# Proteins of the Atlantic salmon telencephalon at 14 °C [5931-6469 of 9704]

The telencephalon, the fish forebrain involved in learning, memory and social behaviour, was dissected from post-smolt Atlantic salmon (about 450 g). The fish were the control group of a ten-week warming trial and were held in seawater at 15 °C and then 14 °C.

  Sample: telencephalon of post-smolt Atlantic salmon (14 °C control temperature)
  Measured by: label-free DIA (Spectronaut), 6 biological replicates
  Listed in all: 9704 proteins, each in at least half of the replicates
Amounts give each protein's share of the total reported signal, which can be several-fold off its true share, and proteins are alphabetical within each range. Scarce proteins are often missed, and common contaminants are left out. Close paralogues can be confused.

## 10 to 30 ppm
acsl4 (Long-chain-fatty-acid--CoA ligase 4 isoform X1); actr5 (Actin-related protein 5); adcyap1r1 (Pituitary adenylate cyclase-activating polypeptide type I receptor isoform X1); ak3 (GTP:AMP phosphotransferase AK3, mitochondrial); angptl3 (Angiopoietin-related protein 3); ANR46 (Ankyrin repeat domain-containing protein 46); APOH (Beta-2-glycoprotein 1); ARFG3 (ADP-ribosylation factor GTPase-activating protein 3); atpaf1 (ATP synthase mitochondrial F1 complex assembly factor 1).
BIRC4 (Baculoviral IAP repeat-containing protein 4); brsk1 (Serine/threonine-protein kinase BRSK1); BXDC2 (Ribosome biogenesis protein BRX1 homolog); ccdc93 (Coiled-coil domain-containing protein 93); ccm2 (Cerebral cavernous malformations 2 protein isoform X1); cd226 (CD226 antigen isoform X1); CD59 (CD59 glycoprotein); cpne3 (Copine-3 isoform X1); cssa09h14orf159 (UPF0317 protein C14orf159 homolog, mitochondrial isoform X1).
ctif (CBP80/20-dependent translation initiation factor isoform X1); dbh (Dopamine beta-hydroxylase); DCNL1 (DCN1-like protein); ddx27 (RNA helicase); dffa (DNAation factor subunit alpha isoform X1); dph6 (Diphthine--ammonia ligase); Eap30a (Vacuolar-sorting protein SNF8); efr3a (Protein EFR3 homolog A isoform X1); enpp6 (Ectonucleotide pyrophosphatase/phosphodiesterase family member 6 isoform X1).
ERGI2 (Endoplasmic reticulum-Golgi intermediate compartment protein); focad (Focadhesin isoform X1); fuk (L-fucose kinase); galc (Galactocerebrosidase); gltp (Glycolipid transfer protein); golga2 (Golgin subfamily A member 2 isoform X1); gpm6b (Neuronal membrane glycoprotein M6-b isoform X1); gpt2 (alanine transaminase); hdac6 (Histone deacetylase 6).
HEM2 (Delta-aminolevulinic acid dehydratase); HEXA (Beta-hexosaminidase); ISOC2 (Isochorismatase domain-containing protein 2, mitochondrial); kiaa1033 (WASH complex subunit 7 isoform X1); klhdc4 (Kelch domain-containing protein 4); ksr2 (non-specific serine/threonine protein kinase); lman2l (VIP36-like protein isoform X1); LOC100136420 (Lysozyme g); LOC100136478 (Alpha-amylase).
LOC100194624 (Fructose-bisphosphate aldolase A); LOC100380629 (AP-1 complex subunit gamma); LOC101448032 (Alpha-mannosidase); LOC106560416 (Ubiquitin carboxyl-terminal hydrolase CYLD-like); LOC106560851 (GTP-binding protein SAR1b-like); LOC106560894 (Peptide deformylase); LOC106561357 (Probable fructose-2,6-bisphosphatase TIGAR A isoform X1); LOC106561385 (Tetraspanin-9-like isoform X1); LOC106561602 (BLOC-1-related complex subunit 5).
LOC106561915 (Katanin p80 WD40 repeat-containing subunit B1); LOC106562245 (Carboxypeptidase); LOC106562596 (Rabphilin-3A-like isoform X1); LOC106562755 (Ras-related protein Rab-11A-like); LOC106562900 (Solute carrier family 12 member 2-like isoform X1); LOC106563131 (alpha-1,2-Mannosidase); LOC106563154 (tRNA pseudouridine synthase A, mitochondrial-like isoform X1); LOC106563494 (Sodium/calcium exchanger 1-like); LOC106563845 (dolichyl-phosphate beta-glucosyltransferase).
LOC106564118 (THUMP domain-containing protein 1-like); LOC106564496 (Cysteine protease); LOC106564497 (Low-density lipoprotein receptor-like); LOC106564539 (Serine hydrolase-like protein); LOC106564665 (Neuronal-specific septin-3-like isoform X1); LOC106565028 (Ras-related protein Rab-36-like isoform X1); LOC106565385 (Protein unc-119 homolog B-like); LOC106565400 (ADP-ribosylation factor GTPase-activating protein 1-like isoform X1); LOC106565822 (Inter-alpha-trypsin inhibitor heavy chain H3-like isoform X1).
LOC106565968 (Phenylalanine--tRNA ligase, mitochondrial-like); LOC106565987 (RNA-binding protein 6-like isoform X1); LOC106566363 (Adenosylhomocysteinase); LOC106566913 (UHRF1-binding protein 1-like); LOC106566956 (Ribosomal RNA-processing protein 4); LOC106566983 (mitogen-activated protein kinase); LOC106567201 (Tyrosine-protein phosphatase non-receptor type); LOC106567250 (5'-nucleotidase domain-containing protein 2-like); LOC106567442 (Clathrin interactor 1-like isoform X1).
LOC106567671 (E3 ubiquitin-protein ligase CBL); LOC106567699 (NADPH--cytochrome P450 reductase); LOC106567722 (Centromere/kinetochore protein zw10 homolog); LOC106567791 (Moesin isoform X1); LOC106567970 (A-kinase anchor protein 10, mitochondrial-like isoform X1); LOC106568432 (Guanine nucleotide-binding protein subunit gamma); LOC106568437 (E3 ubiquitin-protein ligase UHRF); LOC106568497 (Probable E3 ubiquitin-protein ligase HERC1); LOC106568580 (A-kinase anchor protein 2-like).
LOC106568749 (F-box-like/WD repeat-containing protein TBL1XR1); LOC106568865 (UBX domain-containing protein 7-like); LOC106569477 (Leucine-rich repeat-containing protein 16B-like isoform X1); LOC106569594 (Purine nucleoside phosphorylase); LOC106570109 (Pre-B-cell leukemia transcription factor-interacting protein 1-like isoform X1); LOC106570114 (Ubiquitin-associated protein 2-like isoform X1); LOC106570398 (Protein SCAI-like isoform X1); LOC106570401 (non-specific protein-tyrosine kinase); LOC106570633 (F-box/LRR-repeat protein 2-like isoform X1).
LOC106570721 (Histone-binding protein RBBP4-like); LOC106570805 (Frataxin, mitochondrial); LOC106571585 (non-specific serine/threonine protein kinase); LOC106571592 (WD repeat-containing protein 20-like); LOC106571599 (Protein FAM49A isoform X1); LOC106571845 (Metabotropic glutamate receptor 7-like isoform X1); LOC106571870 (Rabenosyn-5-like); LOC106572120 (Syntaphilin-like isoform X1); LOC106572414 (FERM domain-containing protein 4B-like isoform X1).
LOC106572880 (Tumor protein D54-like isoform X1); LOC106572969 (Reelin); LOC106573059 (Calcium/calmodulin-dependent protein kinase type 1D-like isoform X1); LOC106573672 (VPS9 domain-containing protein 1-like isoform X1); LOC106573983 (TBC1 domain family member 23-like); LOC106574072 (Syntaxin-6-like isoform X1); LOC106574302 (Trafficking protein particle complex subunit 10-like isoform X1); LOC106574400 (T-box brain protein 1-like); LOC106574405 (Ras-related protein Rab-9A-like).
LOC106574418 (SLIT and NTRK-like protein 1); LOC106575446 (Cohesin subunit SA); LOC106576015 (Adenylyltransferase and sulfurtransferase MOCS3); LOC106576281 (phenylalanine 4-monooxygenase); LOC106577126 (GDNF family receptor alpha-1-like isoform X1); LOC106577625 (Multiple PDZ domain protein-like isoform X1); LOC106577688 (Fragile X mental retardation syndrome-related protein 1-like isoform X1); LOC106577771 (Neuroligin-2-like); LOC106578016 (Kinesin light chain).
LOC106578056 (Phosphorylase b kinase regulatory subunit); LOC106578267 (E3 ubiquitin protein ligase); LOC106578649 (HEAT repeat-containing protein 5B-like); LOC106578995 (MMS19 nucleotide excision repair protein); LOC106579090 (Tumor necrosis factor receptor superfamily member 16-like); LOC106579175 (Potassium voltage-gated channel subfamily C member 1-like isoform X1); LOC106579186 (Myosin phosphatase Rho-interacting protein-like); LOC106579324 (Vesicle-fusing ATPase); LOC106579454 (Transferrin receptor protein 1-like isoform X1).
LOC106579528 (Ribosome biogenesis regulatory protein); LOC106579794 (Ubiquitin-associated domain-containing protein 1); LOC106579864 (Leucine-rich repeat LGI family member 3-like); LOC106579923 (Ectonucleoside triphosphate diphosphohydrolase 3-like); LOC106579950 (Phosphatidylinositol-3-phosphate phosphatase); LOC106580016 (Probable assembly chaperone of rpl4 isoform X1); LOC106580104 (HECT-type E3 ubiquitin transferase); LOC106580127 (Disabled homolog 2-interacting protein-like isoform X1); LOC106580350 (Selenoprotein M-like).
LOC106580720 (Leucine-rich repeat and fibronectin type III domain-containing protein 1-like protein); LOC106580802 (Cylicin-1-like isoform X1); LOC106580873 (Huntingtin-interacting protein 1-like isoform X1); LOC106580885 (Delta and Notch-like epidermal growth factor-related receptor); LOC106580917 (Tropomodulin-4-like); LOC106581166 (Serine/threonine-protein kinase TAO1); LOC106581255 (Calpain-7-like); LOC106581405 (Arf-GAP with Rho-GAP domain, ANK repeat and PH domain-containing protein 1-like); LOC106581407 (Ragulator complex protein LAMTOR1).
LOC106581411 (putative N-acetylated-alpha-linked acidic dipeptidase); LOC106581829 (Pre-mRNA-processing factor 40 homolog A-like isoform X1); LOC106581839 (Mannose-1-phosphate guanyltransferase alpha-A-like isoform X1); LOC106581933 (Diacylglycerol kinase); LOC106582457 (Serine/threonine-protein kinase 24-like); LOC106582512 (Desmin-like); LOC106582748 (Importin-9-like); LOC106582758 (RNA-binding protein 6-like isoform X1); LOC106582762 (Uncharacterized protein isoform X1).
LOC106582890 (DNA topoisomerase I); LOC106582912 (Cadherin-4-like isoform X1); LOC106582930 (Serine/arginine-rich splicing factor 10-like); LOC106583452 (Voltage-dependent calcium channel subunit alpha-2/delta-3-like isoform X1); LOC106583492 (Transmembrane protein 263-like isoform X1); LOC106584009 (Myomegalin-like isoform X1); LOC106584039 (proline--tRNA ligase); LOC106584119 (WD repeat-containing protein 26-like isoform X1); LOC106584162 (Epoxide hydrolase 4-like).
LOC106584335 (GCS light chain); LOC106584350 (Glypican-5-like isoform X1); LOC106584389 (Alpha/beta hydrolase domain-containing protein 17A-like isoform X1); LOC106584436 (Methyl-CpG-binding domain protein 3-like isoform X1); LOC106584569 (Acyl-coenzyme A thioesterase 3-like isoform X1); LOC106584631 (Phosphatidylinositol 4-phosphate 3-kinase C2 domain-containing subunit alpha-like); LOC106584819 (Atlastin-2-like isoform X1); LOC106585040 (Synaptic vesicle glycoprotein 2C-like); LOC106585071 (Proliferating cell nuclear antigen).
LOC106585272 (Membrane-associated phosphatidylinositol transfer protein 2-like isoform X1); LOC106585281 (Zinc finger CCHC domain-containing protein 8); LOC106585282 (CAP-Gly domain-containing linker protein 1-like isoform X1); LOC106585399 (Lipocalin-like); LOC106585435 (peptidylprolyl isomerase); LOC106585475 (Citron Rho-interacting kinase-like isoform X1); LOC106586062 (Collagen alpha-1(XVIII) chain-like isoform X1); LOC106586202 (non-specific serine/threonine protein kinase); LOC106586278 (NADH dehydrogenase [ubiquinone] 1 alpha subcomplex subunit 10, mitochondrial).
LOC106586460 (SEC14 domain and spectrin repeat-containing protein 1-like isoform X1); LOC106586468 (Phosphodiesterase); LOC106586497 (Myosin-9-like); LOC106586946 (Ras-associated and pleckstrin homology domains-containing protein 1-like); LOC106587102 (Protein kinase C and casein kinase II substrate protein 3-like isoform X1); LOC106587515 (Mitochondrial glutamate carrier 1-like isoform X1); LOC106587541 (Transmembrane protein 9B-like); LOC106587571 (HEAT repeat-containing protein 3-like isoform X1); LOC106587953 (RBR-type E3 ubiquitin transferase).
LOC106588091 (THO complex subunit 4-like); LOC106588187 (Regulation of nuclear pre-mRNA domain-containing protein 2-like); LOC106588245 (Chromosomal protein D1-like); LOC106588463 (NADH dehydrogenase [ubiquinone] iron-sulfur protein 5); LOC106588554 (Death-associated protein kinase 2-like); LOC106588710 (Ankyrin repeat and MYND domain-containing protein 2-like); LOC106588782 (Arsenite methyltransferase); LOC106588786 (Triple functional domain protein-like); LOC106589217 (Ras-related protein Rab-26-like).
LOC106589263 (PH and SEC7 domain-containing protein 1-like isoform X1); LOC106589409 (Metastasis-associated protein MTA3-like isoform X1); LOC106589814 (1-acyl-sn-glycerol-3-phosphate acyltransferase epsilon-like); LOC106590368 (Clavesin-1-like); LOC106590752 (Nuclear factor 1 X-type-like); LOC106591090 (Neurobeachin-like); LOC106591762 (Mucin-17-like); LOC106591792 (14 kDa phosphohistidine phosphatase); LOC106591813 (Synaptojanin-2-binding protein-like).
LOC106591816 (FYVE, RhoGEF and PH domain-containing protein 1-like); LOC106591916 (SH3 and multiple ankyrin repeat domains protein 3-like); LOC106592024 (Ras GTPase-activating protein 3-like); LOC106592127 (Protein kinase C alpha type-like); LOC106592356 (Metabotropic glutamate receptor 5-like); LOC106593005 (SHC-transforming protein 1-like); LOC106593712 (OX-2 membrane glycoprotein-like); LOC106593800 (Serum deprivation-response protein-like); LOC106594019 (Multidrug resistance protein 1-like).
LOC106594168 (Cytochrome P450 3A27); LOC106594630 (WD repeat domain phosphoinositide-interacting protein 1-like); LOC106594785 (IQ motif and SEC7 domain-containing protein 2-like); LOC106595282 (Rab-3A-interacting protein-like); LOC106595300 (Sorting nexin-4-like isoform X1); LOC106595310 (Isocitrate dehydrogenase); LOC106595400 (Protein NLRC3-like); LOC106595802 (Tripartite motif-containing protein 16-like); LOC106596771 (protein-tyrosine-phosphatase).
LOC106597902 (Collagen alpha-1(VIII) chain-like); LOC106598107 (Probable G-protein coupled receptor 158); LOC106599243 (Testis-expressed sequence 2 protein-like); LOC106599937 (C2H2-type domain-containing protein); LOC106600433 (THO complex subunit 1-like); LOC106600486 (Leucine-rich repeat and immunoglobulin-like domain-containing nogo receptor-interacting protein 2); LOC106600492 (Succinate dehydrogenase cytochrome b560 subunit, mitochondrial); LOC106600742 (Protein spinster homolog 1-like); LOC106600942 (Alpha-actinin-1-like isoform X3).
LOC106601009 (Disintegrin and metalloproteinase domain-containing protein 11-like isoform X1); LOC106601126 (Apoptosis regulator BAX-like); LOC106601829 (Brain-specific angiogenesis inhibitor 1-associated protein 2-like protein 1); LOC106602151 (UPF0462 protein C4orf33 homolog); LOC106603350 (39S ribosomal protein L48, mitochondrial-like isoform X2); LOC106603512 (Mitochondrial import inner membrane translocase subunit TIM22); LOC106603544 (dolichyl-diphosphooligosaccharide--protein glycotransferase); LOC106603662 (Opioid-binding protein/cell adhesion molecule-like isoform X1); LOC106603701 (Myb-related transcription factor, partner of profilin-like).
LOC106603829 (Long-chain-fatty-acid--CoA ligase); LOC106604138 (THO complex subunit 3-like); LOC106604358 (MORC family CW-type zinc finger protein 3-like isoform X1); LOC106604636 (ATP-binding cassette sub-family A member 1-like); LOC106604767 (Diacylglycerol kinase); LOC106605059 (Eukaryotic translation initiation factor 3 subunit E); LOC106605301 (Uncharacterized protein LOC106605301); LOC106605404 (Abhydrolase domain-containing protein 16A-like isoform X1); LOC106605422 (Protein TBRG4-like).
LOC106605548 (Oxidation resistance protein 1-like); LOC106606157 (Lysophosphatidylcholine acyltransferase 1-like); LOC106606196 (Monocarboxylate transporter 4-like); LOC106606482 (cAMP-dependent protein kinase type I-beta regulatory subunit-like); LOC106606759 (Pyridoxal-dependent decarboxylase domain-containing protein 1-like); LOC106607159 (Cold shock domain-containing protein C2-like); LOC106607513 (Sterile alpha motif domain-containing protein 14-like isoform X1); LOC106607726 (NADH dehydrogenase [ubiquinone] 1 alpha subcomplex assembly factor 4); LOC106608030 (Golgi resident protein GCP60-like isoform X1).
LOC106608275 (Zinc finger CCCH domain-containing protein 14); LOC106608759 (Diamine acetyltransferase 2-like); LOC106609974 (Programmed cell death protein 4); LOC106610789 (rRNA adenine N(6)-methyltransferase); LOC106611178 (Protein FAM177A1-like); LOC106611405 (DnaJ homolog subfamily C member 27-like); LOC106611641 (Choline transporter-like protein 1 isoform X1); LOC106612090 (Serine-rich adhesin for platelets-like); LOC106612107 (Glypican-4-like isoform X1).
LOC106612181 (Glutamate receptor); LOC106612280 (Shootin-1); LOC106612408 (RUN and FYVE domain-containing protein 2-like isoform X1); LOC106612687 (Calpain small subunit 1-like); LOC106612990 (High mobility group nucleosome-binding domain-containing protein 3-like isoform X1); LOC106613117 (26S proteasome non-ATPase regulatory subunit 2); LOC106613191 (Roundabout homolog 2-like isoform X1); LOC106613323 (Signal recognition particle receptor subunit beta); LOC106613533 (Galectin-3-binding protein A-like).
LOC106613681 (Calcium homeostasis endoplasmic reticulum protein-like isoform X1); LOC106613964 (Presqualene diphosphate phosphatase-like isoform X1); LOC106613967 (Flavin-containing monooxygenase); lrch1 (Leucine-rich repeat and calponin homology domain-containing protein 1 isoform X1); lrrc61 (Leucine-rich repeat-containing protein 61 isoform X1); LSM2 (U6 snRNA-associated Sm-like protein LSm2); M6PBP (Perilipin); med23 (Mediator of RNA polymerase II transcription subunit 23); MOL1A (Mps one binder kinase activator-like 1A).
mrpl19 (39S ribosomal protein L19, mitochondrial); mrpl22 (39S ribosomal protein L22, mitochondrial); MSRB2 (Peptide-methionine (R)-S-oxide reductase); MTND (Acireductone dioxygenase); NAGAB (Alpha-galactosidase); ndufaf7 (Protein arginine methyltransferase NDUFAF7); nelfa (Negative elongation factor A); nfyc (Nuclear transcription factor Y subunit gamma isoform X1); NHLC3 (NHL repeat-containing protein 3).
nme3 (Nucleoside diphosphate kinase); nos1 (Nitric oxide synthase); nt5m (5'(3')-deoxyribonucleotidase, mitochondrial); nubpl (Iron-sulfur protein NUBPL isoform X1); nup153 (Nuclear pore complex protein Nup153 isoform X1); olfml3 (Olfactomedin-like protein 3); paox (Peroxisomal N(1)-acetyl-spermine/spermidine oxidase); parp10 (Poly [ADP-ribose] polymerase); pde12 (2',5'-phosphodiesterase 12).
pdzd8 (PDZ domain-containing protein 8 isoform X1); PEAM3 (Phosphoethanolamine N-methyltransferase 3); pes1 (Pescadillo homolog); pggt1b (Geranylgeranyl transferase type-1 subunit beta); PIMT (Protein-L-isoaspartate O-methyltransferase); PISD (Phosphatidylserine decarboxylase proenzyme, mitochondrial); PM14 (Pre-mRNA branch site protein p14); PRPS2 (Ribose-phosphate pyrophosphokinase 2); psd2 (PH and SEC7 domain-containing protein 2 isoform X1).
PTPS (6-pyruvoyl tetrahydrobiopterin synthase); ranbp9 (Ran-binding protein 9 isoform X1); RD23A (UV excision repair protein RAD23); rexo2 (Oligoribonuclease, mitochondrial); RIOK3 (Serine/threonine-protein kinase RIO3); RIR1 (Ribonucleoside-diphosphate reductase); rl15 (Ribosomal protein L15); RM02 (39S ribosomal protein L2, mitochondrial); RPAB2 (DNA-directed RNA polymerases I, II, and III subunit RPABC2).
rpb4 (DNA-directed RNA polymerase subunit); rtf1 (RNA polymerase-associated protein RTF1 homolog isoform X1); scg5 (Neuroendocrine protein 7B2); smarca4 (Transcription activator BRG1 isoform X1); smg9 (Nonsense-mediated mRNA decay factor SMG9); snx30 (Sorting nexin-30 isoform X1); SPF30 (Survival of motor neuron-related-splicing factor 30); SRAC1 (Protein SERAC1 isoform X1); srd5a1 (3-oxo-5alpha-steroid 4-dehydrogenase (NADP(+))).
srek1 (Splicing regulatory glutamine/lysine-rich protein 1 isoform X1); stab2 (Stabilin-2); STOM (Erythrocyte band 7 integral membrane protein); stub1 (E3 ubiquitin-protein ligase CHIP); STX10 (Syntaxin-10); suds3 (Sin3 histone deacetylase corepressor complex component SDS3 isoform X1); TCPG (T-complex protein 1 subunit gamma); them6 (Protein THEM6 isoform X1); TIG3 (Retinoic acid receptor responder protein 3).
tmtc3 (dolichyl-phosphate-mannose--protein mannosyltransferase); trabd (TraB domain-containing protein isoform X1); TRH (Pro-thyrotropin-releasing hormone); trmt5 (tRNA (guanine(37)-N1)-methyltransferase); trove2 (60 kDa SS-A/Ro ribonucleoprotein); TXN4A (Thioredoxin-like protein); ube4b (Ubiquitin conjugation factor E4 B isoform X1); usp24 (Ubiquitin carboxyl-terminal hydrolase 24 isoform X1); VPS25 (Vacuolar protein-sorting-associated protein 25).
ypel5 (Protein yippee-like); ZC3HF (Zinc finger CCCH domain-containing protein 15).

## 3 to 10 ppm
acad8 (Isobutyryl-CoA dehydrogenase, mitochondrial); ARL8B (ADP-ribosylation factor-like protein 8B); atg4c (Cysteine protease); brinp2 (BMP/retinoic acid-inducible neural-specific protein 2); btbd11 (Ankyrin repeat and BTB/POZ domain-containing protein BTBD11 isoform X1); cdc73 (Parafibromin); cnbp (Zinc finger protein 9 isoform X2); cnnm3 (Metal transporter); ears2 (Probable glutamate--tRNA ligase, mitochondrial); elac2 (Zinc phosphodiesterase ELAC protein 2); EXOC8 (Exocyst complex component 8); galns (N-acetylgalactosamine-6-sulfatase); golga4 (Golgin subfamily A member 4 isoform X1); gucy1a2 (guanylate cyclase); gys1 (Glycogen [starch] synthase); hlcs (Biotin--protein ligase isoform X1); ints9 (Integrator complex subunit 9); itih2 (Inter-alpha-trypsin inhibitor heavy chain H2); kdelc1 (KDEL motif-containing protein 1).
lcn2 (Neutrophil gelatinase-associated lipocalin isoform X1); lmf2 (Lipase maturation factor); LOC100380685 (Ectonucleotide pyrophosphatase/phosphodiesterase family member 2 isoform X1); LOC101448033 (Calpastatin); LOC106560396 (Tensin-3-like); LOC106560430 (Non-specific lipid-transfer protein-like); LOC106560907 (YTH domain-containing family protein); LOC106561013 (Non-muscle caldesmon-like isoform X1); LOC106562058 (Mitotic spindle-associated MMXD complex subunit MIP18-like); LOC106562318 (Nucleobindin-2-like isoform X1); LOC106562540 (Myelin expression factor 2-like isoform X1); LOC106565107 (Prosaposin receptor GPR37L1-like isoform X1); LOC106565202 (Syntaxin-18); LOC106565629 (Cyclin-dependent kinase 18-like isoform X1); LOC106565894 (receptor protein-tyrosine kinase); LOC106566187 (Translation machinery-associated protein 7); LOC106566459 (Laminin subunit beta-2-like); LOC106566602 (Protein FAM208A-like isoform X1); LOC106566714 (adenylate cyclase).
LOC106567425 (Tetratricopeptide repeat protein 1-like); LOC106567515 (PDZ and LIM domain protein 4-like); LOC106568440 (Endoplasmic reticulum metallopeptidase 1-like); LOC106568870 (5'-3' exoribonuclease 1); LOC106569790 (GPI-anchor transamidase); LOC106570325 (Uncharacterized protein LOC106570325); LOC106572387 (Rap1 GTPase-activating protein 1-like isoform X1); LOC106572786 (Disco-interacting protein 2 homolog B-A-like isoform X1); LOC106573194 (Protein C12orf4 homolog); LOC106573224 (Liprin-beta-2-like isoform X1); LOC106573651 (sphingomyelin phosphodiesterase); LOC106573836 (Kinesin-like protein); LOC106573878 (Guanidinoacetate N-methyltransferase); LOC106574246 (Alsin-like isoform X1); LOC106574687 (Uncharacterized protein LOC106574687 isoform X1); LOC106575000 (General transcription factor IIF subunit 2); LOC106576213 (Voltage-dependent P/Q-type calcium channel subunit alpha-1A-like isoform X1); LOC106576842 (receptor protein-tyrosine kinase); LOC106578283 (DCN1-like protein).
LOC106578534 (Mitochondrial folate transporter/carrier-like); LOC106578707 (Plexin domain-containing protein 2-like isoform X1); LOC106578868 (Cerebellar degeneration-related protein 2-like); LOC106579303 (Syntaxin-4-like); LOC106580442 (Ras association domain-containing protein 2-like isoform X1); LOC106580463 (Ankyrin repeat and LEM domain-containing protein 2-like); LOC106580621 (UPF0600 protein C5orf51 homolog); LOC106580829 (Zinc finger FYVE domain-containing protein 1-like); LOC106580836 (Golgin subfamily A member 6-like protein 22); LOC106581139 (52 kDa repressor of the inhibitor of the protein kinase-like); LOC106581235 (Dehydrogenase/reductase SDR family member 13-like isoform X2); LOC106581537 (1,4-alpha-glucan-branching enzyme-like); LOC106582711 (Neuron navigator 1-like isoform X1); LOC106582908 (Death-inducer obliterator 1-like isoform X1); LOC106583016 (Signal peptidase complex subunit 1); LOC106583231 (Mucin-22-like isoform X1); LOC106583276 (SAP domain-containing ribonucleoprotein-like isoform X1); LOC106583527 (Uncharacterized protein LOC106583527); LOC106583779 (Phosphatidate cytidylyltransferase, mitochondrial).
LOC106584032 (Ribonucleoprotein PTB-binding 2-like isoform X1); LOC106584500 (Protein MON2 homolog); LOC106585104 (U4/U6.U5 small nuclear ribonucleoprotein 27 kDa protein); LOC106586133 (Nidogen-1-like); LOC106586434 (Low-density lipoprotein receptor-related protein 1B-like isoform X1); LOC106586472 (Regulating synaptic membrane exocytosis protein 1-like); LOC106586504 (Neuroligin-4, X-linked-like isoform X1); LOC106586666 (Collagen alpha-1(IV) chain-like); LOC106587203 (AMP deaminase); LOC106587257 (Paraplegin-like isoform X1); LOC106587266 (Cytoplasmic tRNA 2-thiolation protein 2); LOC106587947 (Tetraspanin); LOC106588686 (PHD finger protein 14-like isoform X1); LOC106592928 (Protein tweety homolog); LOC106593309 (Collagen alpha-1(XVIII) chain-like); LOC106593359 (Leucine-rich repeat-containing protein 4C-like); LOC106593433 (Protein NLRC3-like); LOC106593974 (Sodium/calcium exchanger 3-like); LOC106594280 (Solute carrier family 35 member G2-like).
LOC106595381 (Lysosomal alpha-glucosidase-like isoform X1); LOC106595689 (Protein BUD31 homolog); LOC106595912 (RAD50-interacting protein 1-like); LOC106596019 (Lethal(2) giant larvae protein homolog 1-like); LOC106596081 (Glutamate receptor 2-like); LOC106596204 (Glutamate receptor ionotropic, NMDA 2A-like); LOC106598656 (Coagulation factor XIII B chain-like isoform X1); LOC106599033 (Serine/threonine protein phosphatase 2A regulatory subunit); LOC106599662 (Vacuolar protein sorting-associated protein 4B isoform X1); LOC106600051 (CUGBP Elav-like family member 5 isoform X1); LOC106600228 (GTP-binding protein REM 2-like); LOC106600494 (Methionine aminopeptidase); LOC106600892 (Adenylosuccinate lyase); LOC106601124 (Protein tweety homolog); LOC106602375 (WD repeat-containing protein 17-like); LOC106602987 (Neurexin-2-like isoform X1); LOC106603099 (receptor protein-tyrosine kinase); LOC106603491 (Protein FAM114A2-like isoform X1); LOC106604622 (Protocadherin Fat 4-like).
LOC106604773 (39S ribosomal protein L18, mitochondrial-like isoform X2); LOC106604986 (Plectin-like); LOC106605136 (Ras-related GTP-binding protein); LOC106605522 (CUB domain-containing protein 1-like isoform X1); LOC106605648 (Collagen triple helix repeat-containing protein 1-like isoform X1); LOC106606471 (Ras-related protein Rab-26-like); LOC106606627 (Protein kinase C alpha type-like); LOC106606828 (Lipid phosphate phosphohydrolase 3-like); LOC106606986 (Phosphoribosyl pyrophosphate synthase-associated protein 1 isoform X1); LOC106607493 (Ubiquitin-conjugating enzyme E2 Z-like); LOC106608280 (Signal-induced proliferation-associated 1-like protein 1); LOC106608398 (Eukaryotic translation initiation factor 4E type 2-like); LOC106608435 (Uncharacterized protein LOC106608435); LOC106608522 (NACHT and WD repeat domain-containing protein 2-like); LOC106609143 (Ragulator complex protein LAMTOR4); LOC106609479 (Sm protein F); LOC106609564 (UHRF1-binding protein 1-like isoform X1); LOC106610003 (Long-chain-fatty-acid--CoA ligase); LOC106610511 (Neurabin-2-like).
LOC106610555 (Protocadherin-7-like); LOC106610650 (Vacuolar protein-sorting-associated protein 25); LOC106611719 (Ensconsin-like isoform X1); LOC106612453 (Dedicator of cytokinesis protein 10-like isoform X1); LOC106612640 (Ribosomal protein S6 kinase); LOC106613070 (Heat shock 70 kDa protein 13); LOC106613225 (WASH complex subunit FAM21-like isoform X1); LOC106613800 (Transducin-like enhancer protein 4 isoform X1); mgarp (Protein MGARP isoform X1); mrpl38 (39S ribosomal protein L38, mitochondrial); ncbp2 (Nuclear cap-binding protein subunit 2); NUDC1 (NudC domain-containing protein 1); pitpnm3 (Membrane-associated phosphatidylinositol transfer protein 3); pkp4 (Plakophilin-4 isoform X7); plod1 (procollagen-lysine 5-dioxygenase); PNBA (Carboxylic ester hydrolase); proc (Vitamin K-dependent protein C); PRP4 (U4/U6 small nuclear ribonucleoprotein Prp4); prrc2c (Protein PRRC2C isoform X1).
pycrl (Pyrroline-5-carboxylate reductase); pym1b (Partner of Y14 and mago B); rars2 (arginine--tRNA ligase); RFC2 (Replication factor C subunit 2); rftn2 (Raftlin-2); RM01 (39S ribosomal protein L1, mitochondrial); RT32 (39S ribosomal protein L42, mitochondrial-like); s22a6 (Solute carrier family 22 member 6 isoform X1); sdr16c5 (Epidermal retinol dehydrogenase 2); shc3 (SHC-transforming protein 3 isoform X1); shpk (Sedoheptulokinase isoform X1); slk (non-specific serine/threonine protein kinase); smarcd1 (SWI/SNF-related matrix-associated actin-dependent regulator of chromatin subfamily D member 1); SMU1 (WD40 repeat-containing protein SMU1); spata2l (Spermatogenesis-associated protein 2-like protein); stard4 (StAR-related lipid transfer protein 4); STAT1 (Signal transducer and activator of transcription); tbc1d5 (TBC1 domain family member 5 isoform X1); tcf4 (Transcription factor 4 isoform X1).
TIM14 (Mitochondrial import inner membrane translocase subunit TIM14); trim67 (Tripartite motif-containing protein 67); ube4a (Ubiquitin conjugation factor E4 A); ubl7 (Ubiquitin-like 7 isoform X2); ubxn6 (UBX domain-containing protein 6 isoform X1); uhrf1bp1 (UHRF1-binding protein 1 isoform X1).